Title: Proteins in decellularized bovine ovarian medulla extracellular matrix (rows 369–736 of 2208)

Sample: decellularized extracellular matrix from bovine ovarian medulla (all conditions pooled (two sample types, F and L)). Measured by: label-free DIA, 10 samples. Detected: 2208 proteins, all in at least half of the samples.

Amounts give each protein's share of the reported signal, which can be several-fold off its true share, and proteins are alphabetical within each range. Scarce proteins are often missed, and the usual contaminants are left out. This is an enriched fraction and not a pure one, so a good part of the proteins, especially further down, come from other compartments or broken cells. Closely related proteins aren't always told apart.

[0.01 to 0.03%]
symbol	name	annotated_in
A0A6B9SE37	Ig lamda chain variable region	
A0A6B9SEE4	Ig lamda chain variable region	
A1BG	Alpha-1B-glycoprotein	secreted
ABI1	Abl interactor 1	
ACADSB	Short/branched chain specific acyl-CoA dehydrogenase, mitochondrial	mitochondrion
ACAN	Aggrecan core protein	secreted and extracellular space
ACO1	Cytoplasmic aconitate hydratase	cytoplasm and cytosol
ACTR2	Actin-related protein 2	cytoplasm and cytoskeleton
ACTR3	Actin-related protein 3	cytoplasm and cytoskeleton
ADD3	Adducin 3	
AKAP12	A-kinase anchoring protein 12	
ANXA4	Annexin A4	zymogen granule membrane
AOC3	Amine oxidase [copper-containing] 3	cell membrane
APOE	Apolipoprotein E	secreted and extracellular space
APPL1	Adaptor protein, phosphotyrosine interacting with PH domain and leucine zipper 1	
ARHGDIA	Rho GDP-dissociation inhibitor 1	cytoplasm
ARL3	ADP-ribosylation factor-like protein 3	Golgi and cytoplasm
ARPC1A	Actin-related protein 2/3 complex subunit 1A	cytoplasm and cytoskeleton
ARPC2	Actin-related protein 2/3 complex subunit 2	cytoplasm and cytoskeleton
ARPC3	Actin-related protein 2/3 complex subunit 3	cytoplasm and cytoskeleton
ARPC5	Actin-related protein 2/3 complex subunit 5	cytoplasm and cytoskeleton
ARPC5L	Actin-related protein 2/3 complex subunit 5-like protein	cytoplasm and cytoskeleton
ATIC	Bifunctional purine biosynthesis protein ATIC	cytoplasm and cytosol
ATP1A1	Sodium/potassium-transporting ATPase subunit alpha-1	cell membrane and basolateral cell membrane
ATP5PD	ATP synthase peripheral stalk subunit d, mitochondrial	mitochondrion
B2M	Beta-2-microglobulin	secreted
C4BPA	C4b-binding protein alpha chain	secreted
C6	Complement component C6	secreted and target cell membrane
C7	Complement component C7	secreted and target cell membrane
C8A	Complement C8 alpha chain	
CAMK2D	Calcium/calmodulin-dependent protein kinase type II subunit delta	cell membrane and sarcolemma
CANX	Calnexin	
CAP1	Adenylyl cyclase-associated protein 1	cell membrane
CAPN1	Calpain-1 catalytic subunit	cytoplasm and cell membrane
CAPZB	F-actin-capping protein subunit beta	cytoplasm and cytoskeleton
CAT	Catalase	peroxisome
CATHL1	Cathelicidin-1	secreted
CCT2	T-complex protein 1 subunit beta	cytoplasm
CDH13	Cadherin-13	cell membrane and cytoplasm
CENPV	CENP-V/GFA domain-containing protein	
CFI	Complement factor I	
CGN1	Conglutinin	
CLIC1	Chloride intracellular channel protein 1	nucleus and cytoplasm
CLPS	Colipase	secreted
CNN2	Calponin-2	
COL4A4	Collagen alpha-4(IV) chain	secreted and extracellular space
COPS8	COP9 signalosome complex subunit 8	
CORO1C	Coronin	
COX4I1	Cytochrome c oxidase subunit 4 isoform 1, mitochondrial	mitochondrion
COX5B	Cytochrome c oxidase subunit 5B, mitochondrial	mitochondrion
CRYZ	Zeta-crystallin	cytoplasm
CTTN	Cortactin	
DCTN1	Dynactin subunit 1	
DCTN3	Dynactin subunit 3	cytoplasm and cytoskeleton
DDOST	Dolichyl-diphosphooligosaccharide--protein glycosyltransferase 48 kDa subunit	endoplasmic reticulum
DHRS11	Dehydrogenase/reductase SDR family member 11	secreted
DNPH1	2'-deoxynucleoside 5'-phosphate N-hydrolase 1	
E1BHG5	Collagen alpha-1(XXI) chain	
EHD2	EH-domain containing 2	
EIF5A	Eukaryotic translation initiation factor 5A-1	cytoplasm and nucleus
EMID1	EMI domain containing 1	
ENO1	Alpha-enolase	cytoplasm and cell membrane
F2	Prothrombin	secreted and extracellular space
FAM180B	Family with sequence similarity 180 member B	
FAU	Small ribosomal subunit protein eS30	
FKBP9	Peptidyl-prolyl cis-trans isomerase FKBP9	endoplasmic reticulum
FSCN1	Fascin	
FTL	Ferritin light chain	cytoplasmic vesicle and autophagosome
G3N0S9	Sushi domain-containing protein	
GALK1	Galactokinase	
GDI1	Rab GDP dissociation inhibitor alpha	cytoplasm and Golgi
GET3	ATPase GET3	cytoplasm and endoplasmic reticulum
GLUD1	Glutamate dehydrogenase 1, mitochondrial	mitochondrion and endoplasmic reticulum
GNAI2	G protein subunit alpha i2	
GNB4	G protein subunit beta 4	
GOT2	Aspartate aminotransferase, mitochondrial	mitochondrion and cell membrane
GP2	Glycoprotein 2	
GSR	Glutathione reductase	
GSTA1	Glutathione S-transferase A1	cytoplasm
H1-10	H1.10 linker histone	
H2BU1	Histone H2B	
HADH	Hydroxyacyl-CoA dehydrogenase	
HDGF	Hepatoma-derived growth factor	nucleus and cytoplasm
HNRNPA0	Heterogeneous nuclear ribonucleoprotein A0	
HNRNPA1	Heterogeneous nuclear ribonucleoprotein A1	nucleus and cytoplasm
HNRNPH3	Heteroous nuclear ribonucleoprotein H3	
HNRNPUL2	Heteroous nuclear ribonucleoprotein U like 2	
HP	Haptoglobin	secreted and extracellular space
HP1BP3	Heterochromatin protein 1-binding protein 3	nucleus and chromosome
HSPA9	Stress-70 protein, mitochondrial	mitochondrion and nucleus
HSPB8	Heat shock protein beta-8	cytoplasm and nucleus
HSPD1	60 kDa heat shock protein, mitochondrial	mitochondrion
HTRA2	Serine protease HTRA2, mitochondrial	mitochondrion
IMPDH2	Inosine-5'-monophosphate dehydrogenase 2	cytoplasm and nucleus
ITGB1	Integrin beta-1	cell membrane and cell projection
IVD	Isovaleryl-CoA dehydrogenase, mitochondrial	mitochondrion
JCHAIN	Immunoglobulin J chain	
KANK2	KN motif and ankyrin repeat domain-containing protein 2	cytoplasm and mitochondrion
KHDRBS1	KH RNA binding domain containing, signal transduction associated 1	
KHSRP	KH-type splicing regulatory protein	
KLK1	Glandular kallikrein	
KPNB1	Karyopherin subunit beta 1	
KRT19	Keratin, type I cytoskeletal 19	
LAMA1	Laminin subunit alpha 1	
LDHB	L-lactate dehydrogenase B chain	cytoplasm and mitochondrion
LIMS1	LIM and senescent cell antigen-like-containing domain protein	
LOC100138545	PML nuclear body scaffold	
LOC100141266	Tubulin alpha chain	
LOC100336868	Sushi domain-containing protein	
LOC100848132	Peptidase S1 domain-containing protein	
LOC790886	Complement factor H	
LSM5	U6 snRNA-associated Sm-like protein LSm5	nucleus
LTBP1	Latent transforming growth factor beta binding protein 1	
MAP3K20	Mitogen-activated protein kinase kinase kinase 20	
MAP4	Microtubule-associated protein 4	cytoplasm and cytoskeleton
MAPRE1	Microtubule-associated protein RP/EB family member 1	cytoplasm and cytoskeleton
MCAM	Melanoma cell adhesion molecule	
MMP2	72 kDa type IV collagenase	secreted and extracellular space
MOBKL3	MOB family member 4, phocein	
MSN	Moesin	cell membrane and cytoplasm
MYO1C	Unconventional myosin-Ic	cytoplasm and nucleus
NAP1L1	Nucleosome assembly protein 1-like 1	nucleus and melanosome
NAP1L4	Nucleosome assembly protein 1-like 4	nucleus and cytoplasm
NCL	Nucleolin	
NFKB1	Nuclear factor NF-kappa-B p105 subunit	
NME2	Nucleoside diphosphate kinase B	cytoplasm and cell projection
NONO	Non-POU domain containing octamer binding	
NUDT21	Cleavage and polyadenylation specificity factor subunit 5	nucleus and cytoplasm
OGDH	2-oxoglutarate dehydrogenase complex component E1	mitochondrion and nucleus
OTUB1	Ubiquitin thioesterase	
OXCT1	Succinyl-CoA:3-ketoacid-coenzyme A transferase	
P82943	Regakine-1	secreted
PA2G4	Proliferation-associated 2G4	
PAFAH1B3	Platelet-activating factor acetylhydrolase IB subunit alpha1	cytoplasm
PCMT1	Protein-L-isoaspartate(D-aspartate) O-methyltransferase	cytoplasm and cytosol
PDCD6	PDCD6 protein	
PDLIM4	PDZ and LIM domain protein 4	cytoplasm and cytoskeleton
PDLIM5	PDZ and LIM domain 5	
PFDN6	Prefoldin subunit 6	
PFN2	Profilin-2	cytoplasm and cytoskeleton
PGAM1	Phosphoglycerate mutase 1	
PGM5	PGM5 protein	
PGRMC1	Membrane-associated progesterone receptor component 1	microsome membrane and smooth endoplasmic reticulum membrane
PLA2G1B	Phospholipase A2	secreted
PLEC	Plectin	
POLR2L	DNA-directed RNA polymerases I, II, and III subunit RPABC5	nucleus and nucleolus
PPIL1	Peptidyl-prolyl cis-trans isomerase-like 1	nucleus
PPP1R12A	Protein phosphatase 1 regulatory subunit	
PRKAR2A	cAMP-dependent protein kinase type II-alpha regulatory subunit	cytoplasm and cell membrane
PRPS1	Ribose-phosphate pyrophosphokinase 1	
PSMA1	Proteasome subunit alpha type-1	cytoplasm and nucleus
PSMA4	Proteasome subunit alpha type-4	cytoplasm and nucleus
PSMA5	Proteasome subunit alpha type-5	cytoplasm and nucleus
PSMA6	Proteasome subunit alpha type-6	cytoplasm and nucleus
PSMA7	Proteasome subunit alpha type-7	cytoplasm and nucleus
PSMB4	Proteasome subunit beta type-4	cytoplasm and nucleus
PSMC4	26S proteasome regulatory subunit 6B	cytoplasm and nucleus
PSMC5	26S proteasome regulatory subunit 8	cytoplasm and nucleus
PSMC6	26S proteasome regulatory subunit 10B	cytoplasm and nucleus
PURA	Purine rich element binding protein A	
RAB5C	Ras-related protein Rab-5C	cell membrane and early endosome membrane
RAE1	mRNA export factor	cytoplasm and nucleus
RAN	GTP-binding nuclear protein Ran	nucleus and cytoplasm
RAP1A	Ras-related protein Rap-1A	cell membrane and cytoplasm
RBBP7	Histone-binding protein RBBP7	nucleus
RBM3	RNA binding motif protein 3	
RBM4	RNA-binding protein 4	nucleus and nucleolus
RCN1	Reticulocalbin 1	
RELCH	RAB11 binding and LisH domain, coiled-coil and HEAT repeat containing	
RNPS1	RNA-binding protein with serine-rich domain 1	nucleus and cytoplasm
RPL14	Large ribosomal subunit protein eL14	cytoplasm
RPL22	Ribosomal protein L22	
RPL23A	Large ribosomal subunit protein uL23	cytoplasm and nucleus
RPL6	Large ribosomal subunit protein eL6	cytoplasm and cytosol
RPS6	Small ribosomal subunit protein eS6	cytoplasm and nucleus
RPS7	Small ribosomal subunit protein eS7	cytoplasm and cytoskeleton
RRAS	RAS related	
RRBP1	Ribosome binding protein 1	
RSU1	Ras suppressor protein 1	
RUVBL1	RuvB-like helicase	
SAO	Amine oxidase	
SDHA	Succinate dehydrogenase [ubiquinone] flavoprotein subunit, mitochondrial	mitochondrion
SEPT4	Septin	
SEPTIN10	Septin-10	cytoplasm and cytoskeleton
SEPTIN5	Septin-5	cytoplasm and cytoskeleton
SEPTIN6	Septin-6	cytoplasm and cytoskeleton
SEPTIN9	Septin 9	
SERPIND1	SERPIND1 protein	
SERPINF2	Alpha-2-antiplasmin	secreted
SERPING1	Serpin family G member 1	
SET	SET nuclear oncogene	
SGTA	Small glutamine-rich tetratricopeptide repeat-containing protein alpha	cytoplasm and nucleus
SKP1	S-phase kinase-associated protein 1	
SMTN	Smoothelin	
SORBS2	Uncharacterized protein	
SRSF10	FUS interacting protein (Serine/arginine-rich) 1	
ST13	Heat shock 70kD protein binding protein	
SYNPO2	SYNPO2 protein	
TAGLN2	Transgelin-2	
TCP1	T-complex protein 1 subunit alpha	cytoplasm and cytosol
TF	Serotransferrin	secreted
THBS1	Thrombospondin-1	secreted and cell surface
THSD4	Thrombospondin type 1 domain containing 4	
TMOD3	Tropomodulin 3	
TMPO	Thymopoietin	
TOR1AIP1	Torsin-1A-interacting protein 1	nucleus
TPP1	Tripeptidyl-peptidase 1	lysosome and melanosome
TRIM28	Tripartite motif containing 28	
TRIOBP	TRIO and F-actin binding protein	
TRMT112	Multifunctional methyltransferase subunit TRM112-like protein	nucleus and nucleoplasm
TXNL1	Thioredoxin like 1	
U2AF1	Splicing factor U2AF 35 kDa subunit	nucleus
UBA1	Ubiquitin-like modifier-activating enzyme 1	cytoplasm and mitochondrion
UBE2I	SUMO-conjugating enzyme UBC9	
UGP2	UTP--glucose-1-phosphate uridylyltransferase	cytoplasm
VBP1	Prefoldin subunit 3	cytoplasm and nucleus
VDAC1	Non-selective voltage-gated ion channel VDAC1	mitochondrion and cell membrane
ZYX	Zyxin	

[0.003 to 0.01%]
gene	description	annotated_in
A0A6B9SEF7	Ig lamda chain variable region	
ACADM	Medium-chain specific acyl-CoA dehydrogenase, mitochondrial	mitochondrion
ACLY	ATP-citrate synthase	cytoplasm and cytosol
ACO2	Aconitate hydratase, mitochondrial	mitochondrion
ADD1	Adducin 1	
ADPRS	ADP-ribosylhydrolase ARH3	nucleus and cytoplasm
AHSG	Alpha-2-HS-glycoprotein	secreted
AK3	GTP:AMP phosphotransferase AK3, mitochondrial	mitochondrion
ALDH2	Aldehyde dehydrogenase, mitochondrial	mitochondrion
ALDH6A1	Methylmalonate-semialdehyde/malonate-semialdehyde dehydrogenase [acylating], mitochondrial	mitochondrion
ANXA11	Annexin A11	cytoplasm and melanosome
ANXA7	Annexin A7	
APEH	Acylamino-acid-releasing enzyme	cytoplasm
API5	Apoptosis inhibitor 5	
APPL2	Adaptor protein, phosphotyrosine interacting with PH domain and leucine zipper 2	
ARCN1	Coatomer subunit delta	cytoplasm and Golgi
ARHGAP1	Rho GTPase activating protein 1	
ARPC4	Actin-related protein 2/3 complex subunit 4	cytoplasm and cytoskeleton
ATP5F1D	ATP synthase F(1) complex subunit delta, mitochondrial	mitochondrion
ATP5ME	ATP synthase F(0) complex subunit e, mitochondrial	mitochondrion
BCAS2	Pre-mRNA-splicing factor SPF27	
C11HXORF26	Polysaccharide biosynthesis domain containing 1	
C4A	Complement component 4A	
C5	Complement component 5	
C8B	Complement component 8 subunit beta	
C8G	Complement C8 gamma chain	
CALU	Calumenin	endoplasmic reticulum and Golgi
CAPRIN1	Caprin-1	cytoplasm and cytoplasmic ribonucleoprotein granule
CAV1	Caveolin-1	Golgi and cell membrane
CAVIN2	Caveolae associated protein 2	
CBX5	Chromobox 5	
CCAR2	Cell cycle and apoptosis regulator 2	
CCT6A	T-complex protein 1 subunit zeta	cytoplasm
CHMP4B	CHMP4B protein	
CKAP4	Cytoskeleton associated protein 4	
CLEC11A	C-type lectin domain containing 11A	
COPB2	Coatomer subunit beta'	cytoplasm and cytosol
COPG1	Coatomer subunit gamma-1	cytoplasm and cytosol
CORO1B	Coronin	
CPNE1	Copine-1	nucleus and cytoplasm
CSNK2B	Casein kinase II subunit beta	nucleus
CTSD	Cathepsin D	lysosome and melanosome
DCLK1	DCLK1 protein	
DDX17	RNA helicase	
DLST	Dihydrolipoyllysine-residue succinyltransferase component of 2-oxoglutarate dehydrogenase complex, mitochondrial	mitochondrion and nucleus
DNAJA2	DnaJ homolog subfamily A member 2	membrane
ECH1	Enoyl-CoA hydratase 1	
EEF1G	Elongation factor 1-gamma	
EIF1AX	Eukaryotic translation initiation factor 4C	
EIF2S1	Eukaryotic translation initiation factor 2 subunit 1	cytoplasm and stress granule
EIF3F	Eukaryotic translation initiation factor 3 subunit F	
ELAVL1	ELAV-like protein	
EMD	EMD protein	
ERP44	Endoplasmic reticulum resident protein 44	endoplasmic reticulum
FDX1	Adrenodoxin, mitochondrial	mitochondrion
FKBP2	Peptidyl-prolyl cis-trans isomerase FKBP2	endoplasmic reticulum
FKBP4	Peptidyl-prolyl cis-trans isomerase FKBP4	cytoplasm and cytosol
GSTP1	Glutathione S-transferase P	cytoplasm and mitochondrion
HAPLN3	HAPLN3 protein	
HNRNPDL	HNRPDL protein	
HSD17B10	3-hydroxyacyl-CoA dehydrogenase type-2	mitochondrion
HSPE1	10 kDa heat shock protein, mitochondrial	mitochondrion
IMMT	MICOS complex subunit MIC60	
ITGA9	Integrin subunit alpha 9	
KCTD12	Potassium channel tetramerization domain containing 12	
KRT18	KRT18 protein	
LANCL1	Glutathione S-transferase LANCL1	cytoplasm and cell membrane
LGALS3	Galectin	
LGALS9	Galectin-9	cytoplasm and nucleus
LMOD1	LMOD1 protein	
LRP1	LDL receptor related protein 1	
MAPK1	Mitogen-activated protein kinase 1	nucleus and cytoplasm
MAPRE3	Microtubule associated protein RP/EB family member 3	
MATR3	Matrin 3	
MFAP5	Microfibrillar-associated protein 5	secreted and extracellular space
MFGE8	Lactadherin	membrane and secreted
MVP	Major vault protein	cytoplasm and nucleus
NAXD	ATP-dependent (S)-NAD(P)H-hydrate dehydratase	mitochondrion
NDUFS1	NADH-ubiquinone oxidoreductase 75 kDa subunit, mitochondrial	mitochondrion
NDUFS3	NADH dehydrogenase [ubiquinone] iron-sulfur protein 3, mitochondrial	mitochondrion
NRP2	Neuropilin	
NUDC	Nuclear migration protein nudC	cytoplasm and cytoskeleton
NUTF2	Nuclear transport factor 2	cytoplasm and cytosol
ORM1	Alpha-1-acid glycoprotein	secreted
OSTF1	Osteoclast-stimulating factor 1	cytoplasm
PAFAH1B1	Platelet-activating factor acetylhydrolase IB subunit beta	cytoplasm and cytoskeleton
PARP1	Poly [ADP-ribose] polymerase 1	chromosome and nucleus
PAWR	Pro-apoptotic WT1 regulator	
PBXIP1	Pre-B-cell leukemia transcription factor-interacting protein 1	cytoplasm and cytoskeleton
PDHB	Pyruvate dehydrogenase E1 component subunit beta, mitochondrial	mitochondrion
PHB1	Prohibitin 1	mitochondrion and nucleus
PLBD2	Putative phospholipase B-like 2	lysosome
PLS3	Plastin-3	cytoplasm
PODN	Podocan	
POLR2E	DNA-directed RNA polymerases I, II, and III subunit RPABC1	nucleus and nucleolus
POLR2I	DNA-directed RNA polymerase II subunit RPB9	nucleus and nucleolus
PPP2R2A	Serine/threonine-protein phosphatase 2A 55 kDa regulatory subunit B	
PRDX6	Peroxiredoxin-6	cytoplasm and lysosome
PSMA3	Proteasome subunit alpha type-3	cytoplasm and nucleus
PTI	Pancreatic trypsin inhibitor	
Q2KIU3	Protein HP-25 homolog 2	secreted
RBKS	Ribokinase	
RBM14	RNA-binding protein 14	nucleus and nucleolus
RETN	Resistin	secreted
RNH1	Ribonuclease inhibitor	
RPL11	Large ribosomal subunit protein uL5	nucleus and nucleolus
RPL12	Large ribosomal subunit protein uL11	cytoplasm
RPL23	Large ribosomal subunit protein uL14	cytoplasm
RPL27A	Large ribosomal subunit protein uL15	cytoplasm
RPL3	Large ribosomal subunit protein uL3	nucleus and nucleolus
RPL36A	Large ribosomal subunit protein eL42	cytoplasm
RPL8	Large ribosomal subunit protein uL2	cytoplasm
RPLP0	Large ribosomal subunit protein uL10	nucleus and cytoplasm
RPS14	Ribosomal protein S14	
RPS17	Small ribosomal subunit protein eS17	cytoplasm and nucleus
RPS28	Small ribosomal subunit protein eS28	cytoplasm and cytosol
RPS3A	Small ribosomal subunit protein eS1	cytoplasm and nucleus
RSPO3	R-spondin-3	secreted
SAFB	SAFB protein	
SEC31A	SEC31 homolog A, COPII coat complex component	
SELENBP1	Methanethiol oxidase	nucleus and cytoplasm
SF3B5	Splicing factor 3B subunit 5	nucleus
SH3BGRL3	SH3 domain-binding glutamic acid-rich-like protein 3	cytoplasm and cytosol
SH3GL1	Endophilin-A2	cytoplasm and early endosome membrane
SLK	Non-specific serine/threonine protein kinase	
SNRPB	Small nuclear ribonucleoprotein-associated protein B'	cytoplasm and cytosol
SNTB2	SNTB2 protein	
SNX2	Sorting nexin-2	early endosome membrane and cell projection
SOD2	Superoxide dismutase [Mn], mitochondrial	mitochondrion
SORBS3	Sorbin and SH3 domain containing 3	
SRPX2	Sushi repeat-containing protein SRPX2	secreted and cytoplasm
SRSF9	SFRS9 protein	
STOM	STOM protein	
STRN	Striatin	
SUCLG1	Succinate--CoA ligase [ADP/GDP-forming] subunit alpha, mitochondrial	mitochondrion
SUMO2/SUMO3	Small ubiquitin-related modifier 2	nucleus and pml body
SYNCRIP	Synaptotagmin binding cytoplasmic RNA interacting protein	
TARDBP	TAR DNA-binding protein 43	
TES	Testin	cytoplasm and cell junction
TGFB2	Transforming growth factor beta-2 proprotein	secreted and extracellular space
TIMM13	Mitochondrial import inner membrane translocase subunit	
TRAP1	Heat shock protein 75 kDa, mitochondrial	mitochondrion
TTR	Transthyretin	secreted
UGDH	UDP-glucose 6-dehydrogenase	
UQCRC2	Cytochrome b-c1 complex subunit 2, mitochondrial	mitochondrion
UQCRH	Cytochrome b-c1 complex subunit 6, mitochondrial	mitochondrion
UTRN	Utrophin	
VASP	Vasodilator-stimulated phosphoprotein	cytoplasm and cytoskeleton
VPS35	Vacuolar protein sorting-associated protein 35	cytoplasm and membrane
WDR77	Methylosome protein WDR77	nucleus and cytoplasm